fepB Ferric enterobactin-binding periplasmic protein FepB, Escherichia coli

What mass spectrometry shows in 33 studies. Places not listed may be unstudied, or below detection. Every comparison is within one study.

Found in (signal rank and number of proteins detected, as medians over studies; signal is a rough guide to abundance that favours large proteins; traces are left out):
- cultured cells (Escherichia coli with Escherichia virus T7)	no. 1200 of 2700 (1 study)
- cultured cells	no. 1200 of 2100 (21 studies, middle half 860 to 1400)
- biofilm	no. 1400 of 2100 (2 studies, 1200 to 1600)

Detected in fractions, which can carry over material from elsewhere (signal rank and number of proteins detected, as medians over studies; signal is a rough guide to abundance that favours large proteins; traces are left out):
- cultured cells, insoluble fraction	no. 410 of 2100 (1 study)

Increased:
- Escherichia coli K12 cells recovered from titanium discs after 24 h; nanopillar surface NW-850-5 vs smooth titanium control surface: 3× (n=3)
- uropathogenic Escherichia coli CFT073 cells grown in MOPS glucose minimal medium; fur deletion vs wild type, anaerobic growth: 15× (n=3)
- uropathogenic Escherichia coli CFT073 cells grown in MOPS glucose minimal medium; fur ryhB double deletion vs wild type, anaerobic growth: 23× (n=3)
- uropathogenic Escherichia coli CFT073 cells grown in MOPS glucose minimal medium; fur ryhB double deletion vs wild type, aerobic growth: 5.9× (n=3)
- uropathogenic Escherichia coli CFT073 cells grown in MOPS glucose minimal medium; aerobic vs anaerobic growth, wild type: 2.4× (n=3); this study has 5 more such comparisons
- Escherichia coli K-12 DH5α cells grown in M9LB medium; early stationary phase vs exponential phase: 1.3× (n=3)
- Escherichia coli K-12 MG1655 cells grown in Gutnick minimal medium and nitrogen-starved for 24 h; sdsR deletion vs wild type: 1.7× (n=3)
- Escherichia coli BW25113 cells grown anaerobically in LB with nitrate; 2,2'-dipyridyl (iron chelation) vs no chelator, in tusA deletion: quantified only in ΔtusA + dipyridyl (n=3)
- Escherichia coli BW25113 cells grown in Mueller Hinton broth, exponential phase; tolC ybjP double deletion vs wild type, exponential phase: 1.6× (n=3)
- human SNU-C5 colorectal cancer cells; EPEC-0 infection (2 h) vs uninfected: 7.3× (n=2)
- human SNU-C5 colorectal cancer cells; EPEC-1 infection (2 h) vs uninfected: 46× (n=2)
- human SNU-C5 colorectal cancer cells; EPEC-2 infection (2 h) vs uninfected: 37× (n=2)
- human SNU-C5 colorectal cancer cells; EPEC-1 TirAA infection (2 h) vs uninfected: 56× (n=2)

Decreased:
- Escherichia coli K-12 cells; editing-deficient IleRS vs wild-type IleRS, both with clpB deletion and valine added: 1.7× (n=4)
- Escherichia coli K-12 cells; editing-deficient IleRS vs wild-type IleRS, both with clpB deletion and norvaline added: 1.5× (n=4)
- Escherichia coli K-12 cells; valine added vs no addition, editing-deficient IleRS: 1.5× (n=4)
- Escherichia coli K-12 cells; norvaline added vs no addition, editing-deficient IleRS: 1.7× (n=4)
- Escherichia coli K-12 DH5α cells grown in M9LB medium; exponential phase vs lag phase: 1.9× (n=3)
- Escherichia coli K-12 MG1655 cells grown in Gutnick minimal medium and nitrogen-starved for 24 h; hfq deletion vs wild type: 1.4× (n=3)
- Escherichia coli ATCC 25922 grown to early stationary phase in Mueller-Hinton broth; nitroxoline-resistant mutant M1 vs wild type: 1.5× (n=4)
- Escherichia coli ATCC 25922 grown to early stationary phase in Mueller-Hinton broth; nitroxoline-resistant mutant M7 vs wild type: 2.6× (n=4)
- Escherichia coli K-12 MG1655 cultures; lon E240K suppressor vs rnpA49 parent, both at 30 C: 1.3× (n=2)
- Escherichia coli K-12 MG1655 cultures; lon E240K suppressor vs rnpA49 parent, both at 40 C: 1.4× (n=2)
- Escherichia coli ATCC 25922 cells grown in LB to early stationary phase; corramycin (0.125x MIC) vs DMSO: 2.3× (n=4)

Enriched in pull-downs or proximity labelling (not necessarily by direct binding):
- pull-downs from Escherichia coli MG1655 lysate with immobilized DXPS-ABP 1 adducts; DXPS-ABP 1 adduct pull-down vs biotin control: 3.3× (n=3, technical repeats)